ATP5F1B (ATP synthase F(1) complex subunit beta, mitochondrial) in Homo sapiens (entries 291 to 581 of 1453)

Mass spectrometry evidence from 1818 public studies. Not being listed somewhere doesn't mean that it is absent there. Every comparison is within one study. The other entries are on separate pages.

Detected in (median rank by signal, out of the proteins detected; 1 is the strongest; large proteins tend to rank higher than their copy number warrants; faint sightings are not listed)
  pancreatic cancer cells — rank 53 of 6300 (3 studies, 5 to 58)
  LUHMES cells — rank 46 of 4700 (2 studies, 40 to 52)
  Mono-Mac-6 cells — rank 52 of 6000 (1 study)
  SK-N-SH cells (Homo sapiens with Japanese encephalitis virus) — rank 38 of 3200 (1 study)
  T-ALL cells — rank 46 of 4800 (2 studies, 36 to 57)
  Burkitt lymphoma tumor — rank 47 of 4900 (1 study)
  trophectoderm stem cells — rank 37 of 3000 (1 study)
  P12-ICHIKAWA cells — rank 39 of 3300 (1 study)
  PC-3 cells — rank 52 of 5800 (10 studies, middle half 39 to 60)
  CuFi-5 cells — rank 41 of 3700 (1 study)
  UPMM2 cells — rank 37 of 3000 (1 study)
  mature monocyte-derived dendritic cells — rank 42 of 3800 (1 study)
  CD3+ T cells — rank 38 of 3100 (1 study)
  iPSC-derived cortical neurons — rank 50 of 5500 (2 studies, 24 to 77)
  OCI-AML3 cells — rank 45 of 4300 (3 studies, 20 to 67)
  mature monocyte-derived dendritic cells (Homo sapiens with human herpesvirus 1) — rank 42 of 3800 (1 study)
  thymus — rank 38 of 3100 (1 study)
  pancreas — rank 41 of 3600 (6 studies, 34 to 320)
  monocyte-derived mature dendritic cells — rank 43 of 3900 (1 study)
  lymphoblastoid cells — rank 42 of 3600 (2 studies, 19 to 64)
  DKFZ-BT40 cells — rank 52 of 5600 (1 study)
  BeWo b30 cells — rank 44 of 4000 (1 study)
  induced pluripotent stem cells — rank 58 of 7000 (20 studies, middle half 36 to 110)
  HFFF-TERT fibroblasts (Homo sapiens with human cytomegalovirus) — rank 53 of 5800 (1 study)
  NIH:OVCAR-3 cells — rank 49 of 4900 (1 study)
  MM6 cells — rank 54 of 5900 (1 study)
  dermal lymphatic endothelial cells — rank 48 of 4600 (1 study)
  SK-N-SH cells (Homo sapiens with West Nile virus) — rank 40 of 3200 (1 study)
  lentoid bodies — rank 66 of 8700 (1 study)
  MD55A3 cells — rank 62 of 7700 (1 study)
  cerebral organoids — rank 52 of 5400 (9 studies, middle half 28 to 130)
  mature monocyte-derived dendritic cells (Homo sapiens with human herpesvirus 2) — rank 44 of 3800 (1 study)
  epithelial cells — rank 38 of 2900 (1 study)
  bone marrow mesenchymal stromal cells — rank 50 of 4800 (2 studies, 35 to 64)
  NB4 cells — rank 50 of 4900 (2 studies, 31 to 69)
  ALL-SIL cells — rank 41 of 3300 (1 study)
  KURAMOCHI cells — rank 51 of 5100 (1 study)
  SKOV3-IP1 cells — rank 57 of 6300 (1 study)
  NLF cells — rank 43 of 3600 (1 study)
  MO3.13 cells — rank 31 of 1800 (4 studies, 25 to 100)
  MOLM-13 cells — rank 50 of 4800 (4 studies, 8 to 120)
  umbilical cord blood — rank 34 of 2200 (1 study)
  hematopoietic stem cells — rank 43 of 3500 (1 study)
  TEX cells — rank 60 of 6800 (1 study)
  RKO cells — rank 53 of 5200 (9 studies, middle half 44 to 120)
  pluripotent stem cells — rank 55 of 5600 (1 study)
  HUVEC — rank 57 of 6000 (7 studies, 29 to 110)
  bone marrow reticulocytes — rank 31 of 1700 (1 study)
  rectal cancer — rank 47 of 4000 (1 study)
  HCA2 fibroblasts — rank 33 of 2000 (1 study)
  UPMD2 cells — rank 42 of 3200 (1 study)
  AML cells — rank 58 of 6000 (3 studies, 25 to 100)
  monocyte-derived mature dendritic cells (Homo sapiens with Human alphaherpesvirus 1) — rank 47 of 3900 (1 study)
  CD4+ CAR-T cells — rank 54 of 5100 (1 study)
  liver spheroids — rank 46 of 3700 (2 studies, 40 to 52)
  honeycomb cyst airway — rank 45 of 3500 (1 study)
  skin mast cells — rank 41 of 2900 (1 study)
  imBMEP-A cells — rank 45 of 3500 (1 study)
  C1R cells — rank 36 of 2200 (1 study)
  cervical squamous cell carcinoma cells — rank 61 of 6300 (1 study)
  pancreatic neuroendocrine neoplasm — rank 64 of 7000 (1 study)
  choroid plexus organoids — rank 61 of 6300 (1 study)
  regulatory T cells — rank 43 of 3100 (1 study)
  QH cells — rank 46 of 3500 (1 study)
  low-grade serous ovarian cancer cells — rank 45 of 3400 (1 study)
  astrocytes (Homo sapiens with Human immunodeficiency virus 1 with Severe acute respiratory syndrome coronavirus 2) — rank 58 of 5600 (1 study)
  MDA-MB-435 cells — rank 35 of 2000 (1 study)
  olfactory mucosa — rank 45 of 3300 (1 study)
  MelJuSo cells — rank 56 of 5000 (2 studies, 46 to 65)
  IMR-32 cells — rank 44 of 3200 (1 study)
  type 1 skeletal muscle fibers — rank 34 of 1900 (1 study)
  glioma stem cells — rank 66 of 7000 (3 studies, 49 to 72)
  SK-N-BE(2)-C cells — rank 54 of 4700 (1 study)
  HAP1 cells — rank 66 of 7000 (11 studies, middle half 51 to 79)
  astrocytes (Homo sapiens with Severe acute respiratory syndrome coronavirus 2) — rank 59 of 5600 (1 study)
  Ramos cells — rank 53 of 4500 (5 studies, 14 to 100)
  SW1710 cells — rank 40 of 2500 (1 study)
  lung tumor — rank 55 of 4700 (5 studies, 40 to 90)
  OMM2.3 cells — rank 46 of 3300 (1 study)
  N/TERT keratinocytes — rank 55 of 4700 (1 study)
  KMS-34 cells — rank 55 of 4700 (1 study)
  conventional CD4+ T cells — rank 44 of 3000 (1 study)
  mitral valve — rank 44 of 3000 (1 study)
  MOLT-16 cells — rank 47 of 3400 (1 study)
  NCI-H1650 cells — rank 47 of 3300 (1 study)
  K562 cells — rank 62 of 5900 (24 studies, middle half 39 to 100)
  SeAx cells — rank 48 of 3500 (1 study)
  hESC-derived organoids — rank 69 of 7200 (1 study)
  high-grade glioma — rank 48 of 3500 (2 studies, 39 to 57)
  gastric cancer cell lines — rank 71 of 7500 (1 study)
  iPSC-derived skeletal muscle cells — rank 28 of 1200 (1 study)
  KG-1 cells — rank 64 of 6000 (1 study)
  skeletal muscle — rank 38 of 2100 (17 studies, middle half 29 to 46)
  adipose tissue mast cells — rank 45 of 3000 (1 study)
  exocrine pancreas — rank 63 of 5800 (2 studies, 38 to 88)
  HEK293T cells (Homo sapiens with Severe acute respiratory syndrome coronavirus 2) — rank 60 of 5200 (1 study)
  iPSC-derived retinal pigment epithelium — rank 72 of 7600 (1 study)
  retina — rank 53 of 4100 (2 studies, 35 to 71)
  skin-derived mast cells — rank 53 of 4100 (1 study)
  induced regulatory T cells — rank 49 of 3500 (1 study)
  WPMY-1 cells — rank 46 of 3100 (1 study)
  pericytes — rank 67 of 6500 (1 study)
  cholangiocytes — rank 72 of 7500 (1 study)
  colon — rank 50 of 3500 (10 studies, middle half 24 to 74)
  low-grade serous ovarian carcinoma cell lines — rank 62 of 5500 (1 study)
  SU-DIPGXIII cells — rank 43 of 2600 (1 study)
  MDA-MB-468 cells — rank 63 of 5600 (5 studies, 50 to 98)
  OE19 cells — rank 48 of 3200 (1 study)
  H1299 cells — rank 72 of 7300 (3 studies, 2 to 87)
  THP-1 macrophages — rank 48 of 3200 (11 studies, middle half 38 to 66)
  2102Ep cells — rank 48 of 3200 (1 study)
  monocyte-derived mature dendritic cells (Homo sapiens with Human alphaherpesvirus 2) — rank 53 of 3900 (1 study)
  NCI-H23 cells — rank 63 of 5400 (2 studies, 14 to 110)
  C-28/I2 cells — rank 53 of 3800 (1 study)
  small airway — rank 44 of 2600 (1 study)
  cerebral thrombus — rank 20 of 530 (1 study)
  activated CD4+ T cells — rank 51 of 3400 (1 study)
  SK-N-BE(2) cells (Homo sapiens with Human alphaherpesvirus 3) — rank 65 of 5600 (1 study)
  SK-N-BE(2) cells — rank 70 of 6600 (2 studies, 53 to 88)
  AsPC-1 cells — rank 55 of 4000 (3 studies, 51 to 67)
  lung microvascular endothelial cells — rank 59 of 4600 (1 study)
  293T cells — rank 64 of 5400 (2 studies, 34 to 94)
  limbal epithelial stem cells — rank 56 of 4100 (1 study)
  SUP-T1 cells — rank 46 of 2700 (2 studies, 38 to 53)
  1411H cells — rank 40 of 2100 (1 study)
  Ewing sarcoma cells — rank 75 of 7300 (1 study)
  MCF7 cells — rank 56 of 4000 (38 studies, middle half 36 to 70)
  U2OS cells — rank 61 of 4800 (20 studies, middle half 44 to 120)
  OMM2.5 cells — rank 51 of 3400 (1 study)
  synovial fibroblasts — rank 41 of 2200 (3 studies, 29 to 340)
  cancer cell lines — rank 74 of 6900 (2 studies, 51 to 96)
  HEK293T cells — rank 62 of 4900 (49 studies, middle half 37 to 110)
  cancer-associated fibroblasts — rank 72 of 6700 (2 studies, 66 to 79)
  kidney tubular epithelial cells — rank 85 of 9200 (1 study)
  meningioma — rank 29 of 1100 (3 studies, 13 to 58)
  Calu-3 cells (Homo sapiens with Severe acute respiratory syndrome coronavirus 2) — rank 76 of 7400 (4 studies, 59 to 180)
  type 2 skeletal muscle fibers — rank 39 of 1900 (1 study)
  A549 cells (Homo sapiens with Human adenovirus C serotype 5) — rank 67 of 5600 (1 study)
  dermal fibroblasts — rank 66 of 5300 (10 studies, middle half 50 to 88)
  SET-2 cells — rank 70 of 5900 (1 study)
  BJ-5ta cells — rank 73 of 6400 (1 study)
  internal thoracic artery endothelial cells — rank 50 of 3000 (1 study)
  SKM-1 cells — rank 71 of 6000 (1 study)
  CD8+ T cells — rank 42 of 2100 (5 studies, 19 to 70)
  cerebellar cortex — rank 31 of 1100 (2 studies, 22 to 40)
  UMRC-2 cells — rank 45 of 2400 (1 study)
  Jurkat cells — rank 65 of 5000 (20 studies, middle half 53 to 85)
  H441 cells — rank 80 of 7600 (3 studies, 78 to 160)
  CD4+CCR6+ T cells — rank 65 of 5000 (1 study)
  EBC-1 cells — rank 65 of 5000 (2 studies, 46 to 84)
  blastocyst — rank 70 of 5800 (1 study)
  H1688 cells — rank 43 of 2200 (1 study)
  bone marrow mesenchymal stem cells — rank 50 of 2900 (2 studies, 48 to 51)
  vertebra — rank 70 of 5700 (1 study)
  GAMG cells — rank 78 of 7000 (2 studies, 53 to 100)
  breast tumor — rank 53 of 3200 (9 studies, middle half 30 to 62)
  MKN cells — rank 44 of 2200 (1 study)
  Huh7 cells (Homo sapiens with SARS coronavirus) — rank 75 of 6500 (1 study)
  anterior lens capsule — rank 69 of 5500 (1 study)
  Huh7 xenograft tumor (Homo sapiens with Mus musculus) — rank 62 of 4400 (1 study)
  peripheral blood mononuclear cells — rank 72 of 5900 (5 studies, 6 to 280)
  HEK293 cells — rank 68 of 5300 (54 studies, middle half 35 to 91)
  ES-2 cells — rank 65 of 4800 (1 study)
  coronary artery endothelial cells — rank 58 of 3900 (4 studies, 25 to 74)
  epithelium overlying fibroblastic foci — rank 47 of 2500 (1 study)
  sperm — rank 48 of 2600 (9 studies, middle half 39 to 57)
  WM239A cells — rank 80 of 7200 (1 study)
  EGI-1 cells — rank 72 of 5800 (1 study)
  bone marrow plasma cells — rank 66 of 4900 (2 studies, 42 to 91)
  A549 cells (Homo sapiens with Influenza A virus) — rank 80 of 7100 (4 studies, 66 to 95)
  iPS cells — rank 55 of 3400 (5 studies, 46 to 220)
  NALM-6 cells — rank 86 of 8100 (1 study)
  brain organoids (Homo sapiens with Oropouche virus) — rank 69 of 5200 (1 study)
  monocyte-derived dendritic cells — rank 44 of 2100 (1 study)
  HCC1937 cells — rank 61 of 4100 (1 study)
  SUIT-2.028 cells — rank 40 of 1700 (1 study)
  DU145 cells — rank 76 of 6200 (2 studies, 65 to 86)
  pancreatic tumor epithelium — rank 54 of 3200 (1 study)
  air-liquid interface bronchial epithelial cultures (Homo sapiens with Rhinovirus C) — rank 42 of 1900 (1 study)
  A431/CCKBR cells — rank 57 of 3500 (1 study)
  trophoblast stem cells — rank 70 of 5200 (2 studies, 40 to 99)
  SK-MEL-2 cells — rank 78 of 6600 (1 study)
  iris — rank 51 of 2800 (1 study)
  SCC13 cells — rank 64 of 4400 (1 study)
  HGEK-16 gingival keratinocytes (Homo sapiens with Aggregatibacter actinomycetemcomitans) — rank 56 of 3300 (1 study)
  LNCaP AI cells — rank 80 of 6700 (1 study)
  chorionic villi — rank 33 of 1100 (2 studies, 27 to 39)
  Huh7 cells (Homo sapiens with Severe acute respiratory syndrome coronavirus 2) — rank 75 of 5900 (2 studies, 65 to 85)
  pancreatic ductal adenocarcinoma xenograft (Homo sapiens with Mus musculus) — rank 52 of 2800 (1 study)
  midbrain organoids — rank 65 of 4400 (2 studies, 21 to 110)
  U-87 MG cells — rank 71 of 5200 (4 studies, 29 to 290)
  WM-266-4 cells — rank 49 of 2500 (1 study)
  1321N1 cells — rank 100 of 11000 (1 study)
  UT-7 cells — rank 76 of 5900 (1 study)
  Huh1 cells — rank 76 of 5900 (2 studies, 64 to 88)
  SW48 cells — rank 58 of 3400 (1 study)
  PL-21 cells — rank 76 of 5700 (1 study)
  iPSC-derived midbrain dopaminergic neurons — rank 83 of 6800 (2 studies, 54 to 110)
  cardiac fibroblasts — rank 57 of 3200 (2 studies, 40 to 74)
  ascending colon — rank 48 of 2300 (1 study)
  myotubes — rank 51 of 2500 (3 studies, 18 to 110)
  HT-1080 cells — rank 72 of 5000 (5 studies, 15 to 120)
  pericytes (Homo sapiens with Human immunodeficiency virus 1 with Severe acute respiratory syndrome coronavirus 2) — rank 82 of 6500 (1 study)
  cerebral arteries — rank 21 of 430 (1 study)
  endometrium — rank 64 of 4000 (1 study)
  thoracic aorta — rank 84 of 6800 (1 study)
  LPS141 cells — rank 83 of 6600 (1 study)
  Caco-2 cells (Homo sapiens with Severe acute respiratory syndrome coronavirus 2) — rank 73 of 5100 (4 studies, 37 to 92)
  HFE cells — rank 42 of 1700 (1 study)
  epidermal keratinocytes — rank 56 of 2900 (3 studies, 44 to 59)
  cardiac endothelial cells — rank 95 of 8400 (1 study)
  MIA PaCa-2 cells — rank 74 of 5100 (13 studies, middle half 44 to 77)
  testis — rank 64 of 3900 (2 studies, 28 to 100)
  DLD-1 cells — rank 64 of 3800 (9 studies, middle half 58 to 66)
  EA.hy926 cells — rank 92 of 7900 (2 studies, 79 to 110)
  pelvis — rank 77 of 5400 (1 study)
  ERα-CALUX cells — rank 72 of 4700 (1 study)
  pericytes (Homo sapiens with Severe acute respiratory syndrome coronavirus 2) — rank 85 of 6500 (1 study)
  A1847 cells — rank 70 of 4400 (1 study)
  A375 cells — rank 80 of 5600 (16 studies, middle half 56 to 110)
  SK-HEP-1 cells — rank 64 of 3600 (1 study)
  VL-17A cells — rank 83 of 6100 (1 study)
  JeKo-1 cells — rank 79 of 5500 (1 study)
  T cells — rank 65 of 3700 (7 studies, 24 to 150)
  neural stem cell spheroids — rank 55 of 2600 (1 study)
  low-density neutrophils — rank 61 of 3200 (1 study)
  PNT1A cells — rank 78 of 5300 (1 study)
  GSC456 glioblastoma stem cells — rank 90 of 7000 (1 study)
  Ishikawa cells — rank 79 of 5400 (2 studies, 59 to 99)
  ChiPS4 cells — rank 67 of 3900 (1 study)
  MEL202 R625G-DEG cells — rank 96 of 7900 (1 study)
  keratinocytes — rank 69 of 4100 (6 studies, 26 to 170)
  ovarian carcinoma — rank 72 of 4400 (1 study)
  SCC-25 cells — rank 62 of 3300 (1 study)
  HCC827 cells — rank 73 of 4500 (2 studies, 24 to 120)
  293T cells (Homo sapiens with Severe acute respiratory syndrome coronavirus 2) — rank 95 of 7600 (1 study)
  proximal colon — rank 43 of 1600 (1 study)
  BxPC-3 cells — rank 58 of 2800 (4 studies, 40 to 77)
  breast lobules — rank 33 of 900 (1 study)
  bone marrow stromal cells — rank 58 of 2800 (2 studies, 38 to 79)
  terminal ileum — rank 43 of 1500 (1 study)
  KGN cells — rank 71 of 4100 (3 studies, 70 to 110)
  dermis — rank 53 of 2300 (3 studies, 19 to 100)
  melanoma tumor — rank 58 of 2700 (1 study)
  Hs 766T cells — rank 54 of 2400 (2 studies, 47 to 62)
  2-cell embryo — rank 87 of 6100 (1 study)
  spinal cord — rank 32 of 820 (1 study)
  BT-474 cells — rank 86 of 5800 (4 studies, 40 to 190)
  A375R cells — rank 85 of 5600 (1 study)
  melanoma — rank 97 of 7300 (3 studies, 80 to 560)
  SW1990 cells — rank 95 of 7000 (1 study)
  valve interstitial cells — rank 99 of 7600 (1 study)
  brain endothelial cells — rank 100 of 8500 (1 study)
  intermediate monocytes — rank 73 of 4100 (1 study)
  RPE1 cells — rank 62 of 3000 (6 studies, 52 to 150)
  U251 cells — rank 84 of 5400 (3 studies, 69 to 100)
  oral squamous cell carcinoma — rank 77 of 4600 (1 study)
  astrocytes — rank 72 of 4000 (3 studies, 70 to 130)
  monocytes — rank 62 of 2900 (4 studies, 13 to 89)
  U-937 cells — rank 80 of 4900 (7 studies, 32 to 630)
  Tig120 fibroblasts — rank 68 of 3500 (1 study)
  BPH1 cells — rank 46 of 1600 (1 study)
  neuroepithelial stem cells — rank 66 of 3200 (1 study)
  white matter — rank 52 of 2000 (6 studies, 31 to 95)
  fibroblasts (Homo sapiens with human cytomegalovirus) — rank 96 of 6600 (1 study)
  dorsolateral prefrontal cortex — rank 63 of 2800 (1 study)
  Hep3B2.1-7 cells — rank 96 of 6600 (1 study)
  colon submucosa/wall — rank 65 of 3000 (1 study)
  pancreatic islets — rank 81 of 4700 (3 studies, 37 to 150)
  dental pulp — rank 35 of 870 (1 study)
  HaCaT cells — rank 57 of 2300 (10 studies, middle half 48 to 94)
  skin dermal-epidermal junction — rank 36 of 920 (1 study)
  NCI-H1975 cells — rank 88 of 5500 (2 studies, 47 to 130)
  ACHN cells — rank 70 of 3400 (1 study)
  placental villi — rank 68 of 3200 (1 study)
  teratoma — rank 70 of 3400 (1 study)
  germinal vesicle oocytes — rank 93 of 6000 (1 study)
  umbilical vein endothelial cells — rank 77 of 4100 (6 studies, 53 to 120)
  esophagus — rank 64 of 2800 (6 studies, 29 to 92)
  maternal-fetal contact region — rank 42 of 1200 (1 study)
  liver endothelial cells — rank 110 of 8400 (1 study)
  fibroblasts — rank 92 of 5700 (6 studies, 43 to 460)
  tonsil — rank 72 of 3600 (2 studies, 66 to 79)
  KM12SM cells — rank 99 of 6700 (1 study)
  endothelial cells — rank 62 of 2700 (2 studies, 18 to 110)
  H226 cells — rank 68 of 3100 (1 study)
  HGEK-16 gingival keratinocytes (Homo sapiens with Aggregatibacter aphrophilus with Aggregatibacter actinomycetemcomitans) — rank 70 of 3300 (1 study)
  pelvis bone marrow — rank 90 of 5500 (1 study)
  HGEK-16 gingival keratinocytes (Homo sapiens with Aggregatibacter aphrophilus) — rank 70 of 3300 (1 study)
  alveolar type 2 epithelial cells — rank 62 of 2600 (1 study)
  pluripotent stem cell-derived neurons — rank 78 of 4100 (1 study)